Title: Homeobox protein cut-like (CUX1), Chlorocebus sabaeus

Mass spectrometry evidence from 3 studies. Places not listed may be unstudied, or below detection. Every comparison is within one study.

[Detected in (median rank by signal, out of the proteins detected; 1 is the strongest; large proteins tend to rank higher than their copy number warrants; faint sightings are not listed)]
  Vero E6 cells (Chlorocebus sabaeus with Severe acute respiratory syndrome coronavirus 2); #1600 of 4300 (2 studies, 1500 to 1700)
  Vero E6 cells; #1900 of 4000 (1 study)
  COS-7 cells; #3400 of 7900 (1 study)